# Doxycycline-induced cortactin knockdown versus uninduced cells in the human Mel-167 circulating melanoma cell line

The Mel-167 melanoma line, derived from circulating tumour cells, carries a doxycycline-inducible shRNA against cortactin (CTTN). Cortactin binds F-actin and the Arp2/3 complex and promotes the branched actin assembly used in migration and invasion. Here cells given doxycycline for three days to switch on the knockdown are compared with the same cells left untreated. The study links this knockdown to senescence, dormancy, p53 and AKT/mTOR signalling.

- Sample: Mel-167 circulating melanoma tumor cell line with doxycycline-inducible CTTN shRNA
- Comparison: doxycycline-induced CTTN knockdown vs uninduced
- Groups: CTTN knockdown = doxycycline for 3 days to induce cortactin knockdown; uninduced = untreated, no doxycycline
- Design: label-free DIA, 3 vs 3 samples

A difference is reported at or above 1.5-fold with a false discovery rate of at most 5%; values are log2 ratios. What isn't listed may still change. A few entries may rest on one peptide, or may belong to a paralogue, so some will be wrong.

Of 7787 proteins tested, 79 were higher and 214 lower in “CTTN knockdown” than in “uninduced”.

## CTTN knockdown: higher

| gene | log2 ratio | same direction in |
| --- | --- | --- |
| TP53 | +2.9 | 3/3 |
| GDF15 | +2.8 | 3/3 |
| TRIM22 | +2.6 | 3/3 |
| RIOK3 | +1.8 | 3/3 |
| RNF10 | +1.8 | 3/3 |
| SLC30A1 | +1.6 | 3/3 |
| TP53I3 | +1.5 | 3/3 |
| FDXR | +1.4 | 3/3 |
| CYFIP2 | +1.4 | 3/3 |
| ZMAT3 | +1.4 | 3/3 |
| TMEM168 | +1.3 | 3/3 |
| TNFRSF10B | +1.3 | 3/3 |
| PLAT | +1.3 | 3/3 |
| MDM2 | +1.2 | 3/3 |
| NOTCH1 | +1.2 | 3/3 |
| TPRG1L | +1.2 | 3/3 |
| RIPK4 | +1.2 | 3/3 |
| BAX | +1.2 | 3/3 |
| SLC9A3 | +1.2 | 3/3 |
| SQSTM1 | +1.2 | 3/3 |
| CEP128 | +1.2 | 2/2 |
| UQCC2 | +1.2 | 3/3 |
| COL12A1 | +1.1 | 3/3 |
| LRP10 | +1.1 | 3/3 |
| SESN2 | +1.1 | 3/3 |
| LTBP3 | +1.0 | 3/3 |
| CEBPB | +1.0 | 3/3 |
| RHOB | +0.9 | 3/3 |
| SLC20A1 | +0.9 | 3/3 |
| MVP | +0.9 | 3/3 |
| SLC26A2 | +0.9 | 3/3 |
| RRM2/RRM2B | +0.9 | 3/3 |
| RMC1 | +0.9 | 3/3 |
| PXDN | +0.9 | 3/3 |
| FAS | +0.9 | 3/3 |
| TIGAR | +0.9 | 3/3 |
| CALCOCO1 | +0.9 | 3/3 |
| EEF1E1 | +0.9 | 3/3 |
| GRN | +0.9 | 3/3 |
| UGCG | +0.9 | 3/3 |
| VPS37B | +0.9 | 3/3 |
| IL1RAP | +0.8 | 3/3 |
| PLXNB2 | +0.8 | 3/3 |
| CCPG1 | +0.8 | 3/3 |
| DNAJC16 | +0.8 | 3/3 |
| NAB2 | +0.8 | 3/3 |
| SSBP1 | +0.8 | 3/3 |
| TTYH3 | +0.8 | 3/3 |
| DOLK | +0.8 | 3/3 |
| LPXN | +0.8 | 3/3 |
| CADPS | +0.8 | 3/3 |
| OSTM1 | +0.8 | 3/3 |
| SLC16A10 | +0.7 | 3/3 |
| NIFK | +0.7 | 3/3 |
| NTPCR | +0.7 | 3/3 |
| LIG4 | +0.7 | 3/3 |
| CSPG4 | +0.7 | 3/3 |
| TRPV2 | +0.7 | 3/3 |
| SUPT3H | +0.7 | 3/3 |
| TAX1BP1 | +0.7 | 3/3 |
| REXO4 | +0.7 | 3/3 |
| FMN1 | +0.7 | 3/3 |
| THEM4 | +0.7 | 3/3 |
| ERLEC1 | +0.7 | 3/3 |
| CTSL | +0.7 | 3/3 |
| MARCKSL1 | +0.6 | 3/3 |
| AGK | +0.6 | 3/3 |
| AHNAK | +0.6 | 3/3 |
| POLR3F | +0.6 | 3/3 |
| GSTM2 | +0.6 | 3/3 |
| ADCY9 | +0.6 | 3/3 |
| AK3 | +0.6 | 3/3 |
| ARFGAP1 | +0.6 | 3/3 |
| MAOB | +0.6 | 3/3 |
| TGFBR1 | +0.6 | 3/3 |
| B3GAT3 | +0.6 | 3/3 |
| CCDC86 | +0.6 | 3/3 |
| TBCEL | +0.6 | 3/3 |
| TMX3 | +0.6 | 3/3 |

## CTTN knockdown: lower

| gene | log2 ratio | same direction in |
| --- | --- | --- |
| HJURP | -2.5 | 3/3 |
| TACC3 | -2.4 | 3/3 |
| GATA4 | -2.4 | 3/3 |
| CTTN | -2.4 | 3/3 |
| RACGAP1 | -2.4 | 3/3 |
| BRCA1 | -2.3 | 2/2 |
| CCNB2 | -2.3 | 2/2 |
| TYMS | -2.2 | 3/3 |
| NUSAP1 | -2.2 | 3/3 |
| TPX2 | -2.2 | 3/3 |
| SKA3 | -2.2 | 3/3 |
| CCNB1 | -2.1 | 3/3 |
| KIF2C | -2.1 | 3/3 |
| CKS1B | -2.1 | 3/3 |
| CENPF | -2.0 | 3/3 |
| UBE2C | -2.0 | 3/3 |
| FAM117B | -2.0 | 3/3 |
| KIF20A | -2.0 | 3/3 |
| RADX | -1.9 | 3/3 |
| ANLN | -1.9 | 3/3 |
| TK1 | -1.9 | 3/3 |
| INCENP | -1.9 | 2/2 |
| DLGAP5 | -1.9 | 2/2 |
| UHRF2/UHRF1 | -1.8 | 3/3 |
| PTAR1 | -1.8 | 3/3 |
| UHRF1 | -1.8 | 3/3 |
| GINS3 | -1.8 | 3/3 |
| TTK | -1.8 | 3/3 |
| NUF2 | -1.8 | 3/3 |
| SCD | -1.8 | 3/3 |
| KIF23 | -1.8 | 3/3 |
| SPAG5 | -1.8 | 3/3 |
| CENPI | -1.8 | 2/2 |
| GRAMD2B | -1.8 | 3/3 |
| CEP55 | -1.7 | 3/3 |
| SHCBP1 | -1.7 | 3/3 |
| SKP2 | -1.7 | 2/2 |
| MIS18A | -1.7 | 2/2 |
| FIGNL1 | -1.7 | 2/2 |
| HMMR | -1.7 | 2/2 |
| AURKB | -1.7 | 3/3 |
| RAD54B | -1.6 | 3/3 |
| SKA1 | -1.6 | 3/3 |
| PBK | -1.6 | 3/3 |
| PSRC1 | -1.6 | 3/3 |
| UBE2T | -1.6 | 3/3 |
| PLK1 | -1.6 | 3/3 |
| GINS1 | -1.6 | 2/2 |
| METAP2 | -1.5 | 3/3 |
| FADS1 | -1.5 | 3/3 |
| MKI67 | -1.5 | 3/3 |
| IQGAP3 | -1.5 | 3/3 |
| NDC80 | -1.5 | 3/3 |
| CENPM | -1.5 | 2/2 |
| RNF168 | -1.5 | 3/3 |
| KANK2 | -1.5 | 3/3 |
| CKAP2 | -1.5 | 3/3 |
| ESPL1 | -1.5 | 3/3 |
| SPDL1 | -1.5 | 3/3 |
| IBTK | -1.5 | 3/3 |
| CTDSPL2 | -1.5 | 3/3 |
| TIMELESS | -1.5 | 3/3 |
| CIT | -1.5 | 3/3 |
| KIFC1 | -1.4 | 3/3 |
| CDCA7L | -1.4 | 3/3 |
| RBL1 | -1.4 | 3/3 |
| CKS2 | -1.4 | 3/3 |
| KIF4A | -1.4 | 3/3 |
| CHAF1A | -1.4 | 3/3 |
| LRP8 | -1.4 | 3/3 |
| ATP11C | -1.4 | 3/3 |
| FANCI | -1.3 | 3/3 |
| STMN1 | -1.3 | 3/3 |
| KIF11 | -1.3 | 3/3 |
| EEF2K | -1.3 | 3/3 |
| FADS2 | -1.3 | 3/3 |
| HELLS | -1.3 | 3/3 |
| AMD1 | -1.3 | 3/3 |
| KIF14 | -1.3 | 3/3 |
| SPC25 | -1.3 | 3/3 |
| KIF22 | -1.3 | 3/3 |
| HINT2 | -1.2 | 3/3 |
| JMJD8 | -1.2 | 2/2 |
| KIF15 | -1.2 | 3/3 |
| DIAPH3 | -1.2 | 3/3 |
| SLC29A2 | -1.2 | 3/3 |
| DHFR | -1.2 | 3/3 |
| ATAD2 | -1.2 | 3/3 |
| NSD2 | -1.2 | 3/3 |
| SLFN11 | -1.2 | 3/3 |
| TLK2/TLK1 | -1.2 | 3/3 |
| DCUN1D4 | -1.2 | 3/3 |
| KPNA2 | -1.2 | 3/3 |
| CIP2A | -1.2 | 3/3 |
| LIN9 | -1.2 | 3/3 |
| SPC24 | -1.1 | 3/3 |
| MDC1 | -1.1 | 3/3 |
| SNX27 | -1.1 | 3/3 |
| HIRIP3 | -1.1 | 3/3 |
| ECT2 | -1.1 | 3/3 |
| SYT11 | -1.1 | 3/3 |
| BZW2 | -1.1 | 3/3 |
| TCF3 | -1.1 | 3/3 |
| CHAF1B | -1.1 | 3/3 |
| NCAPH | -1.1 | 3/3 |
| RIF1 | -1.1 | 3/3 |
| RAD18 | -1.1 | 3/3 |
| CENPH | -1.1 | 3/3 |
| PRKCE | -1.1 | 3/3 |
| PCDH7 | -1.0 | 3/3 |
| PSIP1 | -1.0 | 3/3 |
| GPRC5B | -1.0 | 3/3 |
| POLA1 | -1.0 | 3/3 |
| EXO1 | -1.0 | 3/3 |
| GINS4 | -1.0 | 3/3 |
| PALM | -1.0 | 3/3 |
| POLD3 | -1.0 | 3/3 |
| CBX4 | -1.0 | 3/3 |
| DSCC1 | -1.0 | 3/3 |
| S100PBP | -1.0 | 3/3 |
| HLTF | -1.0 | 3/3 |
| NCAPG2 | -1.0 | 3/3 |
| NCAPD2 | -1.0 | 3/3 |
| IGSF11 | -1.0 | 3/3 |
| POLR2M | -1.0 | 3/3 |
| CYB5A | -1.0 | 3/3 |
| DHX40 | -1.0 | 3/3 |
| CYP51A1 | -1.0 | 3/3 |
| PJA2 | -1.0 | 3/3 |
| DNMT1 | -0.9 | 3/3 |
| FSTL1 | -0.9 | 3/3 |
| POLE | -0.9 | 3/3 |
| MSH6 | -0.9 | 3/3 |
| TSHZ1 | -0.9 | 3/3 |
| NCAPH2 | -0.9 | 3/3 |
| GGA2 | -0.9 | 3/3 |
| LIG1 | -0.9 | 3/3 |
| KDM3A | -0.9 | 3/3 |
| PRIM2 | -0.9 | 3/3 |
| NR2C2 | -0.9 | 3/3 |
| RB1 | -0.9 | 3/3 |
| CHTF18 | -0.9 | 3/3 |
| SMC4 | -0.9 | 3/3 |
| APOBEC3B | -0.9 | 3/3 |
| NCAPG | -0.9 | 3/3 |
| TSC22D3 | -0.9 | 3/3 |
| RFC4 | -0.9 | 3/3 |
| MAN2A1 | -0.9 | 3/3 |
| MORC3 | -0.8 | 3/3 |
| PLXNC1 | -0.8 | 3/3 |
| SMC2 | -0.8 | 3/3 |
| POLA2 | -0.8 | 3/3 |
| WDHD1 | -0.8 | 3/3 |
| CRISPLD1 | -0.8 | 3/3 |
| ERCC6L | -0.8 | 3/3 |
| ZNF462 | -0.8 | 3/3 |
| GSDMD | -0.8 | 3/3 |
| RFC2 | -0.8 | 3/3 |
| TOPBP1 | -0.8 | 3/3 |
| SAMD1 | -0.8 | 3/3 |
| POLD1 | -0.8 | 3/3 |
| HIRA | -0.8 | 3/3 |
| SYDE1 | -0.8 | 3/3 |
| ARRB2 | -0.8 | 3/3 |
| SKI | -0.8 | 3/3 |
| AFAP1L1 | -0.8 | 3/3 |
| MAP1B | -0.8 | 3/3 |
| TRIM11 | -0.8 | 3/3 |
| MCMBP | -0.8 | 3/3 |
| PCNT | -0.8 | 3/3 |
| LRRC58 | -0.8 | 3/3 |
| NUMA1 | -0.7 | 3/3 |
| RFC1 | -0.7 | 3/3 |
| PDCD4 | -0.7 | 3/3 |
| TCAF1 | -0.7 | 3/3 |
| MCM7 | -0.7 | 3/3 |
| MSH2 | -0.7 | 3/3 |
| CREB1 | -0.7 | 3/3 |
| IDI1 | -0.7 | 3/3 |
| TRAF7 | -0.7 | 3/3 |
| ZNF622 | -0.7 | 3/3 |
| HMGCS1 | -0.7 | 3/3 |
| TCF12 | -0.7 | 3/3 |
| MAD2L1 | -0.7 | 3/3 |
| CAND2 | -0.7 | 3/3 |
| NMD3 | -0.7 | 3/3 |
| CEP250 | -0.7 | 3/3 |
| PLCB3 | -0.7 | 3/3 |
| SETD2 | -0.7 | 3/3 |
| GPM6B | -0.7 | 3/3 |
| FEN1 | -0.7 | 3/3 |
| TNS3 | -0.7 | 3/3 |
| OBSL1 | -0.7 | 3/3 |
| RPS15 | -0.7 | 3/3 |
| KNTC1 | -0.7 | 3/3 |
| SQLE | -0.7 | 3/3 |
| AASDHPPT | -0.7 | 3/3 |
| MCM4 | -0.7 | 3/3 |
| EPB41 | -0.7 | 3/3 |
| MCM3 | -0.7 | 3/3 |
| HAT1 | -0.7 | 3/3 |
| ASNS | -0.6 | 3/3 |
| MCM2 | -0.6 | 3/3 |
| HERC5 | -0.6 | 3/3 |
| SYNM | -0.6 | 3/3 |
| ACAP2 | -0.6 | 3/3 |
| POLD2 | -0.6 | 3/3 |
| RPL35 | -0.6 | 3/3 |
| UBR7 | -0.6 | 3/3 |
| ENAH | -0.6 | 3/3 |
| DAB2 | -0.6 | 3/3 |
| NDUFV1 | -0.6 | 3/3 |
| PRKD2 | -0.6 | 3/3 |
| ZMYM3 | -0.6 | 3/3 |

The rising proteins form a clear p53 response: p53 itself together with its targets MDM2, GDF15, TP53I3 (PIG3), ZMAT3, FDXR, TNFRSF10B, BAX and SESN2. Falling proteins are dominated by mitotic and DNA-replication factors (cyclins B1 and B2, TPX2, KIF2C, NUF2, TTK, TYMS, TK1, UHRF1), consistent with cell-cycle arrest. The knockdown relies on a single shRNA, so some changes could be off-target effects, although doxycycline alone in a control shRNA line produced little of this pattern.